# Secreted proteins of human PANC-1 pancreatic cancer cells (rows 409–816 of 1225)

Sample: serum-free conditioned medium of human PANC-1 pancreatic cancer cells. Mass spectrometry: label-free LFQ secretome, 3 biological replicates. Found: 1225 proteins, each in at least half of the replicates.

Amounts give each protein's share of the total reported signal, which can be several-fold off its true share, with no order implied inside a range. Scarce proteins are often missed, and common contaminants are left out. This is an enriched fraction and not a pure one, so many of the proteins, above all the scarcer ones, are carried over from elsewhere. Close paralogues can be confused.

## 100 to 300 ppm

| Gene | Protein | Usual location |
| --- | --- | --- |
| ABHD14A | Protein ABHD14A | cytoplasm and membrane |
| ACACA | Acetyl-CoA carboxylase 1 | cytoplasm and cytosol |
| ADAM15 | Disintegrin and metalloproteinase domain-containing protein 15 | endomembrane system and cell junction |
| ADAM22 | Disintegrin and metalloproteinase domain-containing protein 22 | cell membrane and cell projection |
| ADAM9 | Disintegrin and metalloproteinase domain-containing protein 9 | cell membrane and secreted |
| ADGRL1 | Adhesion G protein-coupled receptor L1 | cell membrane and cell projection |
| AIMP1 | Aminoacyl tRNA synthase complex-interacting multifunctional protein 1 | nucleus and cytoplasm |
| AKAP12 | A-kinase anchor protein 12 | cytoplasm and cell cortex |
| ALYREF | THO complex subunit 4 | nucleus and cytoplasm |
| ANXA1 | Annexin A1 | nucleus and cytoplasm |
| ASPH | Aspartyl/asparaginyl beta-hydroxylase | endoplasmic reticulum and sarcoplasmic reticulum membrane |
| ATF6 | Cyclic AMP-dependent transcription factor ATF-6 alpha | endoplasmic reticulum and Golgi |
| ATF6B | Cyclic AMP-dependent transcription factor ATF-6 beta | endoplasmic reticulum and nucleus |
| ATP1B1 | Sodium/potassium-transporting ATPase subunit beta-1 | cell membrane and apical cell membrane |
| B3GNT5 | Lactosylceramide 1,3-N-acetyl-beta-D-glucosaminyltransferase | Golgi |
| B4GALT3 | Beta-1,4-galactosyltransferase 3 | Golgi |
| B4GALT4 | Beta-1,4-galactosyltransferase 4 | Golgi and secreted |
| BAG3 | BAG family molecular chaperone regulator 3 | nucleus and cytoplasm |
| BASP1 | Brain acid soluble protein 1 | cell membrane and cell projection |
| BST1 | ADP-ribosyl cyclase/cyclic ADP-ribose hydrolase 2 | cell membrane |
| CA11 | Carbonic anhydrase-related protein 11 | secreted |
| CACYBP | Calcyclin-binding protein | nucleus and cytoplasm |
| CALR | Calreticulin | endoplasmic reticulum and cytoplasm |
| CAPRIN1 | Caprin-1 | cytoplasm and cytoplasmic ribonucleoprotein granule |
| CCDC6 | Coiled-coil domain-containing protein 6 | cytoplasm and cytoskeleton |
| CCT3 | T-complex protein 1 subunit gamma | cytoplasm |
| CD14 | Monocyte differentiation antigen CD14 | cell membrane and secreted |
| CD276 | CD276 antigen | membrane |
| CD58 | Lymphocyte function-associated antigen 3 | cell membrane |
| CENPF | Centromere protein F | cytoplasm and perinuclear region |
| CEP250 | Centrosome-associated protein CEP250 | cytoplasm and perinuclear region |
| CHID1 | Chitinase domain-containing protein 1 | secreted and lysosome |
| CHST15 | Carbohydrate sulfotransferase 15 | Golgi |
| CHST3 | Carbohydrate sulfotransferase 3 | Golgi |
| COL22A1 | Collagen alpha-1(XXII) chain | secreted and extracellular space |
| CPQ | Carboxypeptidase Q | endoplasmic reticulum and Golgi |
| CTSF | Cathepsin F | lysosome |
| DPP4 | Dipeptidyl peptidase 4 | secreted and cell membrane |
| DUT | Deoxyuridine 5'-triphosphate nucleotidohydrolase, mitochondrial | nucleus and mitochondrion |
| EDF1 | Endothelial differentiation-related factor 1 | cytoplasm and nucleus |
| EEF1G | Elongation factor 1-gamma |  |
| EIF4A1 | Eukaryotic initiation factor 4A-I | cytoplasm and perinuclear region |
| EIF4B | Eukaryotic translation initiation factor 4B |  |
| EIF4G1 | Eukaryotic translation initiation factor 4 gamma 1 | cytoplasm and nucleus |
| ENPP1 | Ectonucleotide pyrophosphatase/phosphodiesterase family member 1 | cell membrane and basolateral cell membrane |
| EPHA7 | Ephrin type-A receptor 7 | cell membrane |
| ERAP1 | Endoplasmic reticulum aminopeptidase 1 | endoplasmic reticulum |
| ERH | Enhancer of rudimentary homolog | nucleus |
| EXTL2 | Exostosin-like 2 | endoplasmic reticulum and secreted |
| F2RL1 | Proteinase-activated receptor 2 | cell membrane |
| FAM20B | Glycosaminoglycan xylosylkinase | Golgi |
| FAM3A | Protein FAM3A | secreted |
| FGFR4 | Fibroblast growth factor receptor 4 | cell membrane and endosome |
| FIP1L1 | Pre-mRNA 3'-end-processing factor FIP1 | nucleus |
| FSTL5 | Follistatin-related protein 5 | secreted |
| FUBP1 | Far upstream element-binding protein 1 | nucleus |
| G6PD | Glucose-6-phosphate 1-dehydrogenase | cytoplasm and cytosol |
| GALC | Galactocerebrosidase | lysosome |
| GDI2 | Rab GDP dissociation inhibitor beta | cytoplasm and membrane |
| GFPT2 | Glutamine--fructose-6-phosphate aminotransferase [isomerizing] 2 |  |
| GLG1 | Golgi apparatus protein 1 | Golgi and cytoplasm |
| GOLIM4 | Golgi integral membrane protein 4 | Golgi and endosome membrane |
| GOT1 | Aspartate aminotransferase, cytoplasmic | cytoplasm |
| GPI | Glucose-6-phosphate isomerase | cytoplasm and secreted |
| GRN | Progranulin | secreted and lysosome |
| GSR | Glutathione reductase, mitochondrial | mitochondrion and cytoplasm |
| GSTO1 | Glutathione S-transferase omega-1 | cytoplasm and cytosol |
| GYG1 | Glycogenin-1 | cytoplasm and nucleus |
| HAPLN3 | Hyaluronan and proteoglycan link protein 3 | secreted and extracellular space |
| HDGF | Hepatoma-derived growth factor | nucleus and cytoplasm |
| HNRNPD | Heterogeneous nuclear ribonucleoprotein D0 | nucleus and cytoplasm |
| HNRNPH1 | Heterogeneous nuclear ribonucleoprotein H | nucleus and nucleoplasm |
| HS6ST1 | Heparan-sulfate 6-O-sulfotransferase 1 | membrane |
| HSPA4 | Heat shock 70 kDa protein 4 | cytoplasm |
| HSPH1 | Heat shock protein 105 kDa | cytoplasm |
| IFI30 | Gamma-interferon-inducible lysosomal thiol reductase | secreted and lysosome |
| IGFBP3 | Insulin-like growth factor-binding protein 3 | secreted and nucleus |
| JPT1 | Jupiter microtubule associated homolog 1 | nucleus and cytoplasm |
| KIRREL1 | Kin of IRRE-like protein 1 | cell membrane |
| LGALS1 | Galectin-1 | secreted and extracellular space |
| LRP8 | Low-density lipoprotein receptor-related protein 8 | cell membrane and secreted |
| LRRFIP1 | Leucine-rich repeat flightless-interacting protein 1 | nucleus and cytoplasm |
| LTBP1 | Latent-transforming growth factor beta-binding protein 1 | secreted and extracellular space |
| LTBP3 | Latent-transforming growth factor beta-binding protein 3 | secreted and extracellular space |
| LUC7L2 | Putative RNA-binding protein Luc7-like 2 | nucleus and nucleoplasm |
| MAP4 | Microtubule-associated protein 4 | cytoplasm and cytoskeleton |
| MATN2 | Matrilin-2 | secreted |
| MBTPS1 | Membrane-bound transcription factor site-1 protease | endoplasmic reticulum and Golgi |
| MDH1 | Malate dehydrogenase, cytoplasmic | cytoplasm and cytosol |
| MGAT2 | Alpha-1,6-mannosyl-glycoprotein 2-beta-N-acetylglucosaminyltransferase | Golgi |
| MGAT4B | Alpha-1,3-mannosyl-glycoprotein 4-beta-N-acetylglucosaminyltransferase B | Golgi |
| MICB | MHC class I polypeptide-related sequence B | cell membrane |
| MMP17 | Matrix metalloproteinase-17 | cell membrane and secreted |
| MSLN | Mesothelin | cell membrane and Golgi |
| NACA | Nascent polypeptide-associated complex subunit alpha | cytoplasm and nucleus |
| NAMPT | Nicotinamide phosphoribosyltransferase | nucleus and cytoplasm |
| NAP1L1 | Nucleosome assembly protein 1-like 1 | nucleus and melanosome |
| NEB | Nebulin | cytoplasm and myofibril |
| NECTIN3 | Nectin-3 | cell membrane and postsynaptic cell membrane |
| NENF | Neudesin | secreted and extracellular space |
| NHLRC3 | NHL repeat-containing protein 3 | secreted |
| NPC2 | NPC intracellular cholesterol transporter 2 | secreted and endoplasmic reticulum |
| NPTX1 | Neuronal pentraxin-1 | secreted and cytoplasmic vesicle |
| NRP2 | Neuropilin-2 | membrane and secreted |
| NSFL1C | NSFL1 cofactor p47 | nucleus and Golgi |
| NUMA1 | Nuclear mitotic apparatus protein 1 | nucleus and nucleoplasm |
| OAF | Out at first protein homolog |  |
| OSCAR | Osteoclast-associated immunoglobulin-like receptor | secreted and cell membrane |
| PCDHGC3 | Protocadherin gamma-C3 | cell membrane |
| PCMT1 | Protein-L-isoaspartate(D-aspartate) O-methyltransferase | cytoplasm and cytosol |
| PDCD5 | Programmed cell death protein 5 |  |
| PDIA6 | Protein disulfide-isomerase A6 | endoplasmic reticulum and cell membrane |
| PEBP1 | Phosphatidylethanolamine-binding protein 1 | cytoplasm |
| PGAM1/PGAM2 | Phosphoglycerate mutase 1 |  |
| PLD3 | 5'-3' exonuclease PLD3 | endoplasmic reticulum and lysosome |
| PODXL | Podocalyxin | apical cell membrane and cell projection |
| POFUT2 | GDP-fucose protein O-fucosyltransferase 2 | endoplasmic reticulum and Golgi |
| POGLUT3 | Protein O-glucosyltransferase 3 | endoplasmic reticulum |
| POLR1G | DNA-directed RNA polymerase I subunit RPA34 | nucleus and nucleolus |
| PPA1 | Inorganic pyrophosphatase | cytoplasm |
| PPT2 | Lysosomal thioesterase PPT2 | lysosome |
| PRDX3 | Thioredoxin-dependent peroxide reductase, mitochondrial | mitochondrion and cytoplasm |
| PRMT1 | Protein arginine N-methyltransferase 1 | nucleus and nucleoplasm |
| PTBP1 | Polypyrimidine tract-binding protein 1 | nucleus |
| RAN | GTP-binding nuclear protein Ran | nucleus and cytoplasm |
| RBMX | RNA-binding motif protein, X chromosome | nucleus |
| RTN4RL2 | Reticulon-4 receptor-like 2 | cell membrane and membrane raft |
| S100A11 | Protein S100-A11 | cytoplasm and nucleus |
| S100A4 | Protein S100-A4 | secreted and nucleus |
| SCPEP1 | Retinoid-inducible serine carboxypeptidase | secreted |
| SDC2 | Syndecan-2 | membrane |
| SEMA4D | Semaphorin-4D | cell membrane |
| SERBP1 | SERPINE1 mRNA-binding protein 1 | cytoplasm and nucleus |
| SERPINH1 | Serpin H1 | endoplasmic reticulum |
| SF3A1 | Splicing factor 3A subunit 1 | nucleus |
| SFPQ | Splicing factor, proline- and glutamine-rich | nucleus and cytoplasm |
| SLC39A6 | Zinc transporter ZIP6 | cell membrane and cell projection |
| SORT1 | Sortilin | Golgi and endosome membrane |
| SRSF1 | Serine/arginine-rich splicing factor 1 | cytoplasm and nucleus |
| SSC5D | Soluble scavenger receptor cysteine-rich domain-containing protein SSC5D | secreted and cytoplasm |
| SSRP1 | FACT complex subunit SSRP1 | nucleus and nucleolus |
| ST3GAL1 | CMP-N-acetylneuraminate-beta-galactosamide-alpha-2,3-sialyltransferase 1 | Golgi and secreted |
| SYNCRIP | Heterogeneous nuclear ribonucleoprotein Q | cytoplasm and microsome |
| TCP1 | T-complex protein 1 subunit alpha | cytoplasm and cytosol |
| THSD4 | Thrombospondin type-1 domain-containing protein 4 | secreted and extracellular space |
| TMEM106B | Transmembrane protein 106B | late endosome membrane and lysosome |
| TXNDC15 | Thioredoxin domain-containing protein 15 | cell projection and cilium membrane |
| WDR1 | WD repeat-containing protein 1 | cytoplasm and cytoskeleton |
| XRCC6 | X-ray repair cross-complementing protein 6 | nucleus and chromosome |
| YBX1 | Y-box-binding protein 1 | cytoplasm and nucleus |
| ZG16B | Pancreatic adenocarcinoma up-regulated factor | secreted and cytoplasm |

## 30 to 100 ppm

| Gene | Protein | Usual location |
| --- | --- | --- |
| ABCC1 | Multidrug resistance-associated protein 1 | cell membrane and basolateral cell membrane |
| ADGRE5 | Adhesion G protein-coupled receptor E5 | cell membrane and secreted |
| ADGRG1 | Adhesion G-protein coupled receptor G1 | cell membrane and secreted |
| ADGRG2 | Adhesion G-protein coupled receptor G2 | apical cell membrane |
| ANP32A | Acidic leucine-rich nuclear phosphoprotein 32 family member A | nucleus and cytoplasm |
| APEX1 | DNA repair nuclease/redox regulator APEX1 | nucleus and nucleolus |
| ARG1 | Arginase-1 | cytoplasm and cytoplasmic granule |
| ARPC1B | Actin-related protein 2/3 complex subunit 1B | cytoplasm and cytoskeleton |
| ATIC | Bifunctional purine biosynthesis protein ATIC | cytoplasm and cytosol |
| ATP1A1/ATP1A3/ATP1A2 | Sodium/potassium-transporting ATPase subunit alpha-1 | cell membrane and basolateral cell membrane |
| ATP1B3 | Sodium/potassium-transporting ATPase subunit beta-3 | apical cell membrane and basolateral cell membrane |
| ATP6AP2 | Renin receptor | endoplasmic reticulum and lysosome |
| B3GALT6 | Beta-1,3-galactosyltransferase 6 | Golgi |
| B3GLCT | Beta-1,3-glucosyltransferase | endoplasmic reticulum |
| B4GALT6 | Beta-1,4-galactosyltransferase 6 | Golgi |
| BCAM | Basal cell adhesion molecule | cell membrane |
| BIN1 | Myc box-dependent-interacting protein 1 | nucleus and cytoplasm |
| BLMH | Bleomycin hydrolase | cytoplasm and cytoplasmic granule |
| BMP1 | Bone morphogenetic protein 1 | Golgi and secreted |
| BMP5 | Bone morphogenetic protein 5 | secreted |
| BMP6 | Bone morphogenetic protein 6 | secreted |
| BMP7 | Bone morphogenetic protein 7 | secreted |
| BTF3L4 | Transcription factor BTF3 homolog 4 |  |
| BTN2A1/BTN2A2 | Butyrophilin subfamily 2 member A1 | membrane |
| CACNA2D1 | Voltage-dependent calcium channel subunit alpha-2/delta-1 | membrane and cell membrane |
| CAPG | Macrophage-capping protein | nucleus and cytoplasm |
| CAPZB | F-actin-capping protein subunit beta | cytoplasm and cytoskeleton |
| CAST | Calpastatin |  |
| CAT | Catalase | peroxisome |
| CBX3 | Chromobox protein homolog 3 | nucleus |
| CCDC126 | Coiled-coil domain-containing protein 126 | secreted |
| CCL2 | C-C motif chemokine 2 | secreted |
| CCL5 | C-C motif chemokine 5 | secreted |
| CCN1 | CCN family member 1 | secreted |
| CCT2 | T-complex protein 1 subunit beta | cytoplasm |
| CCT4 | T-complex protein 1 subunit delta | cytoplasm and melanosome |
| CCT5 | T-complex protein 1 subunit epsilon | cytoplasm and cytoskeleton |
| CCT6A | T-complex protein 1 subunit zeta | cytoplasm |
| CCT7 | T-complex protein 1 subunit eta | cytoplasm |
| CD46 | Membrane cofactor protein | cytoplasmic vesicle and secretory vesicle |
| CDC37 | Hsp90 co-chaperone Cdc37 | cytoplasm |
| CDH3 | Cadherin-3 | cell membrane |
| CDON | Cell adhesion molecule-related/down-regulated by oncogenes | cell membrane |
| CFB | Complement factor B | secreted and cell surface |
| CHGB | Secretogranin-1 | secreted |
| CHST10 | Carbohydrate sulfotransferase 10 | Golgi |
| CHST12 | Carbohydrate sulfotransferase 12 | Golgi |
| CLIP1 | CAP-Gly domain-containing linker protein 1 | cytoplasm and cytoskeleton |
| CLSTN3 | Calsyntenin-3 | postsynaptic cell membrane and endoplasmic reticulum |
| CNTN1 | Contactin-1 | cell membrane |
| COL12A1 | Collagen alpha-1(XII) chain | secreted and extracellular space |
| COL16A1 | Collagen alpha-1(XVI) chain | secreted and extracellular space |
| COL9A3 | Collagen alpha-3(IX) chain | secreted and extracellular space |
| CRIP2 | Cysteine-rich protein 2 |  |
| CRTAP | Cartilage-associated protein | secreted and extracellular space |
| CSRP1 | Cysteine and glycine-rich protein 1 | nucleus |
| CTTN | Src substrate cortactin | cytoplasm and cytoskeleton |
| CX3CL1 | Fractalkine | cell membrane and secreted |
| CXCL1 | Growth-regulated alpha protein | secreted |
| CYCS | Cytochrome c | mitochondrion |
| DCTPP1 | dCTP pyrophosphatase 1 | mitochondrion and nucleus |
| DDB1 | DNA damage-binding protein 1 | cytoplasm and nucleus |
| DDX39B/DDX39A | Spliceosome RNA helicase DDX39B | nucleus and cytoplasm |
| DFFA | DNA fragmentation factor subunit alpha | cytoplasm |
| DKC1 | H/ACA ribonucleoprotein complex subunit DKC1 | nucleus and nucleolus |
| DKK1 | Dickkopf-related protein 1 | secreted |
| DOCK11 | Dedicator of cytokinesis protein 11 |  |
| DPYSL2 | Dihydropyrimidinase-related protein 2 | cytoplasm and cytosol |
| ECM1 | Extracellular matrix protein 1 | secreted and extracellular space |
| EDN1 | Endothelin-1 | secreted |
| EEF1D | Elongation factor 1-delta | nucleus |
| EFR3B | Protein EFR3 homolog B | cell membrane and cytoplasm |
| EIF2A | Eukaryotic translation initiation factor 2A |  |
| EIF2S3/EIF2S3B | Eukaryotic translation initiation factor 2 subunit 3 | cytoplasm and cytosol |
| EIF3B | Eukaryotic translation initiation factor 3 subunit B | cytoplasm and stress granule |
| EIF3G | Eukaryotic translation initiation factor 3 subunit G | cytoplasm and nucleus |
| EIF5A/EIF5A2/EIF5AL1 | Eukaryotic translation initiation factor 5A-1 | cytoplasm and nucleus |
| EIF5B | Eukaryotic translation initiation factor 5B | cytoplasm |
| EIF6 | Eukaryotic translation initiation factor 6 | cytoplasm and nucleus |
| ELAVL1 | ELAV-like protein 1 | cytoplasm and nucleus |
| ELFN1 | Protein ELFN1 | membrane and cell projection |
| ELOC | Elongin-C | nucleus |
| EML4 | Echinoderm microtubule-associated protein-like 4 | cytoplasm and cytoskeleton |
| ENAH | Protein enabled homolog | cytoplasm and cytoskeleton |
| ENG | Endoglin | cell membrane |
| EPB41L2 | Band 4.1-like protein 2 | cytoplasm and cytoskeleton |
| EPHA5 | Ephrin type-A receptor 5 | cell membrane and cell projection |
| EPRS1 | Bifunctional glutamate/proline--tRNA ligase | cytoplasm and cytosol |
| ERP44 | Endoplasmic reticulum resident protein 44 | endoplasmic reticulum |
| ERVK3-1 | Endogenous retrovirus group K3 member 1 |  |
| ESYT1 | Extended synaptotagmin-1 | endoplasmic reticulum and cell membrane |
| ETF1 | Eukaryotic peptide chain release factor subunit 1 | cytoplasm |
| F11R | Junctional adhesion molecule A | cell junction and tight junction |
| FABP5 | Fatty acid-binding protein 5 | cytoplasm and nucleus |
| FAM234A | Protein FAM234A | membrane |
| FAM50A | Protein FAM50A | nucleus |
| FAT4 | Protocadherin Fat 4 | membrane |
| FBN1 | Fibrillin-1 | secreted and extracellular space |
| FKBP1A | Peptidyl-prolyl cis-trans isomerase FKBP1A | cytoplasm and cytosol |
| GDF11 | Growth/differentiation factor 11 | secreted |
| GLRX3 | Glutaredoxin-3 | cytoplasm and cytosol |
| GLT8D1 | Glycosyltransferase 8 domain-containing protein 1 | membrane |
| GLUD1 | Glutamate dehydrogenase 1, mitochondrial | mitochondrion and endoplasmic reticulum |
| GM2A | Ganglioside GM2 activator | lysosome |
| HMGA2 | High mobility group protein HMGI-C | nucleus |
| HNRNPA1/HNRNPA1L2 | Heterogeneous nuclear ribonucleoprotein A1 | nucleus and cytoplasm |
| HSPB1 | Heat shock protein beta-1 | cytoplasm and nucleus |
| HSPD1 | 60 kDa heat shock protein, mitochondrial | mitochondrion |
| IGF2 | Insulin-like growth factor 2 | secreted |
| IGSF3 | Immunoglobulin superfamily member 3 | membrane |
| IQGAP1 | Ras GTPase-activating-like protein IQGAP1 | cell membrane and nucleus |
| ISG15 | Ubiquitin-like protein ISG15 | cytoplasm and secreted |
| ISLR | Immunoglobulin superfamily containing leucine-rich repeat protein | secreted |
| ISYNA1 | Inositol-3-phosphate synthase 1 | cytoplasm |
| ITGA1 | Integrin alpha-1 | membrane |
| ITGB5 | Integrin beta-5 | cell membrane |
| JAM3 | Junctional adhesion molecule C | cell membrane and cell junction |
| JPT2 | Jupiter microtubule associated homolog 2 | cytoplasm and nucleus |
| KHDRBS1 | KH domain-containing, RNA-binding, signal transduction-associated protein 1 | nucleus and cytoplasm |
| KHSRP | Far upstream element-binding protein 2 | nucleus and cytoplasm |
| KIAA0319L | Dyslexia-associated protein KIAA0319-like protein | cytoplasmic granule membrane and Golgi |
| KPNB1 | Importin subunit beta-1 | cytoplasm and nucleus |
| KREMEN2 | Kremen protein 2 | membrane |
| LFNG | Beta-1,3-N-acetylglucosaminyltransferase lunatic fringe | Golgi |
| LIF | Leukemia inhibitory factor | secreted |
| LMNB2 | Lamin-B2 | nucleus |
| LRFN1 | Leucine-rich repeat and fibronectin type III domain-containing protein 1 | membrane and synapse |
| LRFN4 | Leucine-rich repeat and fibronectin type-III domain-containing protein 4 | membrane |
| LRP6 | Low-density lipoprotein receptor-related protein 6 | cell membrane and endoplasmic reticulum |
| LTBP2 | Latent-transforming growth factor beta-binding protein 2 | secreted and extracellular space |
| LTBP4 | Latent-transforming growth factor beta-binding protein 4 | secreted and extracellular space |
| LUM | Lumican | secreted and extracellular space |
| MACF1 | Microtubule-actin cross-linking factor 1, isoforms 1/2/3/4/5 | cytoplasm and cytoskeleton |
| MAN1A1 | Mannosyl-oligosaccharide 1,2-alpha-mannosidase IA | Golgi |
| MAN1B1 | Endoplasmic reticulum mannosyl-oligosaccharide 1,2-alpha-mannosidase | endoplasmic reticulum |
| MAN2A2 | Alpha-mannosidase 2x | Golgi |
| MAPRE1 | Microtubule-associated protein RP/EB family member 1 | cytoplasm and cytoskeleton |
| MARCKSL1 | MARCKS-related protein | cytoplasm and cytoskeleton |
| MAT2A | S-adenosylmethionine synthase isoform type-2 |  |
| MCCC1 | Methylcrotonoyl-CoA carboxylase subunit alpha, mitochondrial | mitochondrion |
| MCM6 | DNA replication licensing factor MCM6 | nucleus and chromosome |
| MEGF8 | Multiple epidermal growth factor-like domains protein 8 | membrane |
| MERTK | Tyrosine-protein kinase Mer | cell membrane |
| METRN | Meteorin | secreted |
| MGAT5B | Alpha-1,6-mannosylglycoprotein 6-beta-N-acetylglucosaminyltransferase B | Golgi |
| MIA3 | Transport and Golgi organization protein 1 homolog | endoplasmic reticulum |
| MTPN | Myotrophin | cytoplasm and nucleus |
| MUC1 | Mucin-1 | apical cell membrane and secreted |
| MYL6 | Myosin light polypeptide 6 |  |
| NASP | Nuclear autoantigenic sperm protein | cytoplasm and nucleus |
| NDUFAB1 | Acyl carrier protein, mitochondrial | mitochondrion |
| NLGN2 | Neuroligin-2 | cell membrane and postsynaptic cell membrane |
| NMB | Neuromedin-B | secreted and cell projection |
| NOLC1 | Nucleolar and coiled-body phosphoprotein 1 | nucleus and nucleolus |
| NOP56 | Nucleolar protein 56 | nucleus and nucleolus |
| NOP58 | Nucleolar protein 58 | nucleus and nucleolus |
| NOTCH2 | Neurogenic locus notch homolog protein 2 | cell membrane and nucleus |
| NPDC1 | Neural proliferation differentiation and control protein 1 | membrane |
| NPEPPS | Puromycin-sensitive aminopeptidase | cytoplasm and cytosol |
| NPTXR | Neuronal pentraxin receptor | membrane |
| NRG2 | Pro-neuregulin-2, membrane-bound isoform | cell membrane and secreted |
| NUDT9 | ADP-ribose pyrophosphatase, mitochondrial | mitochondrion |
| OGFOD3 | 2-oxoglutarate and iron-dependent oxygenase domain-containing protein 3 | membrane |
| P4HA2 | Prolyl 4-hydroxylase subunit alpha-2 | endoplasmic reticulum |
| PA2G4 | Proliferation-associated protein 2G4 | cytoplasm and nucleus |
| PAK2/PAK3 | Serine/threonine-protein kinase PAK 2 | cytoplasm and nucleus |
| PARP1 | Poly [ADP-ribose] polymerase 1 | chromosome and nucleus |
| PC | Pyruvate carboxylase, mitochondrial | mitochondrion |
| PCBP1/PCBP3 | Poly(rC)-binding protein 1 | nucleus and cytoplasm |
| PCDH7 | Protocadherin-7 | cell membrane |
| PCDH9 | Protocadherin-9 | cell membrane |
| PCDHB8/PCDHB3/PCDHB10/… | Protocadherin beta-8 | cell membrane |
| PCNT | Pericentrin | cytoplasm and cytoskeleton |
| PCSK1N | ProSAAS | secreted and Golgi |
| PDAP1 | 28 kDa heat- and acid-stable phosphoprotein |  |
| PDGFC | Platelet-derived growth factor C | cytoplasm and cytosol |
| PDLIM1 | PDZ and LIM domain protein 1 | cytoplasm and cytoskeleton |
| PFAS | Phosphoribosylformylglycinamidine synthase | cytoplasm |
| PFKP | ATP-dependent 6-phosphofructokinase, platelet type | cytoplasm |
| PFN2 | Profilin-2 | cytoplasm and cytoskeleton |
| PLRG1 | Pleiotropic regulator 1 | nucleus |
| PLS3 | Plastin-3 | cytoplasm |
| PLXDC2 | Plexin domain-containing protein 2 | membrane |
| PLXND1 | Plexin-D1 | cell membrane and cell projection |
| POFUT1 | GDP-fucose protein O-fucosyltransferase 1 | endoplasmic reticulum |
| POMK | Protein O-mannose kinase | endoplasmic reticulum |
| PPP1CA | Serine/threonine-protein phosphatase PP1-alpha catalytic subunit | cytoplasm and nucleus |
| PPP1R14A | Protein phosphatase 1 regulatory subunit 14A | cytoplasm |
| PRDX2 | Peroxiredoxin-2 | cytoplasm |
| PRDX4 | Peroxiredoxin-4 | cytoplasm and endoplasmic reticulum |
| PRDX6 | Peroxiredoxin-6 | cytoplasm and lysosome |
| PRTG | Protogenin | membrane |
| PSMA1 | Proteasome subunit alpha type-1 | cytoplasm and nucleus |
| PSMA7/PSMA8 | Proteasome subunit alpha type-7 | cytoplasm and nucleus |
| PTPRU | Receptor-type tyrosine-protein phosphatase U | cell junction and cell membrane |
| RACK1 | Small ribosomal subunit protein RACK1 | cell membrane and cytoplasm |
| RAD23B | UV excision repair protein RAD23 homolog B | nucleus and cytoplasm |
| RBBP4 | Histone-binding protein RBBP4 | nucleus and chromosome |
| RCN1 | Reticulocalbin-1 | endoplasmic reticulum |
| RFNG | Beta-1,3-N-acetylglucosaminyltransferase radical fringe | Golgi |
| RGMB | Repulsive guidance molecule B | cell membrane and membrane raft |
| RNASET2 | Ribonuclease T2 | secreted and lysosome |
| RNH1 | Ribonuclease inhibitor | cytoplasm and nucleus |
| ROR1 | Inactive tyrosine-protein kinase transmembrane receptor ROR1 | membrane and cell projection |
| ROR2 | Tyrosine-protein kinase transmembrane receptor ROR2 | cell membrane |
| RPS12 | Small ribosomal subunit protein eS12 | cytoplasm and nucleus |
| RPSA | Small ribosomal subunit protein uS2 | cell membrane and cytoplasm |
| RRBP1 | Ribosome-binding protein 1 | endoplasmic reticulum |
| RXYLT1 | Ribitol-5-phosphate xylosyltransferase 1 | Golgi |
| SEMA3A | Semaphorin-3A | secreted |
| SEMA3F | Semaphorin-3F | secreted |
| SEMA6B | Semaphorin-6B | cell membrane |
| SEPTIN9 | Septin-9 | cytoplasm and cytoskeleton |
| SFN | 14-3-3 protein sigma | cytoplasm and nucleus |
| SIL1 | Nucleotide exchange factor SIL1 | endoplasmic reticulum |
| SLC1A5 | Neutral amino acid transporter B(0) | cell membrane and melanosome |
| SLC25A6 | ADP/ATP translocase 3 | mitochondrion and membrane |
| SMARCE1 | SWI/SNF-related matrix-associated actin-dependent regulator of chromatin subfamily E member 1 |  |
| SNRPA | U1 small nuclear ribonucleoprotein A | nucleus |
| SRGN | Serglycin | cytoplasmic granule and cytolytic granule |
| SRSF7 | Serine/arginine-rich splicing factor 7 | nucleus and cytoplasm |
| SSB | Lupus La protein | nucleus |
| ST13/ST13P4/ST13P5 | Hsc70-interacting protein | cytoplasm |
| ST3GAL2 | CMP-N-acetylneuraminate-beta-galactosamide-alpha-2,3-sialyltransferase 2 | Golgi and secreted |
| ST6GAL1 | Beta-galactoside alpha-2,6-sialyltransferase 1 | Golgi and secreted |
| STMN1 | Stathmin | cytoplasm and cytoskeleton |
| STRAP | Serine-threonine kinase receptor-associated protein | cytoplasm and nucleus |
| SUMF1 | Formylglycine-generating enzyme | endoplasmic reticulum |
| SUSD2 | Sushi domain-containing protein 2 | cell membrane |
| TALDO1 | Transaldolase | nucleus and cytoplasm |
| TBCB | Tubulin-folding cofactor B | cytoplasm and cytoskeleton |
| TCEA1 | Transcription elongation factor A protein 1 | nucleus |
| TCERG1 | Transcription elongation regulator 1 | nucleus |
| TMED3 | Transmembrane emp24 domain-containing protein 3 | endoplasmic reticulum and Golgi |
| TMOD3 | Tropomodulin-3 | cytoplasm and cytoskeleton |
| TMPO | Lamina-associated polypeptide 2, isoforms beta/gamma | nucleus and cytoplasm |
| TPM4 | Tropomyosin alpha-4 chain | cytoplasm and cytoskeleton |
| TPT1 | Translationally-controlled tumor protein | cytoplasm |
| TRA2B | Transformer-2 protein homolog beta | nucleus |
| TUBB4B | Tubulin beta-4B chain | cytoplasm and cytoskeleton |
| TWF1 | Twinfilin-1 | cytoplasm and cytoskeleton |
| TWF2 | Twinfilin-2 | cytoplasm and cytoskeleton |
| TXLNA | Alpha-taxilin |  |
| TXNDC17 | Thioredoxin domain-containing protein 17 | cytoplasm |
| UBA2 | SUMO-activating enzyme subunit 2 | cytoplasm and nucleus |
| UBE2N/UBE2NL | Ubiquitin-conjugating enzyme E2 N | nucleus and cytoplasm |
| UBE2V1/UBE2V2 | Ubiquitin-conjugating enzyme E2 variant 1 | nucleus |
| ULBP3 | UL16-binding protein 3 | cell membrane |
| USP14 | Ubiquitin carboxyl-terminal hydrolase 14 | cytoplasm and cell membrane |
| USP5 | Ubiquitin carboxyl-terminal hydrolase 5 | cytoplasm and stress granule |
| UXS1 | UDP-glucuronic acid decarboxylase 1 | Golgi |
| VASP | Vasodilator-stimulated phosphoprotein | cytoplasm and cytoskeleton |
| VCP | Transitional endoplasmic reticulum ATPase | cytoplasm and cytosol |
| VEGFC | Vascular endothelial growth factor C | secreted |
| WARS1 | Tryptophan--tRNA ligase, cytoplasmic | cytoplasm |
| XRCC5 | X-ray repair cross-complementing protein 5 | nucleus and nucleolus |
| YWHAB | 14-3-3 protein beta/alpha | cytoplasm and melanosome |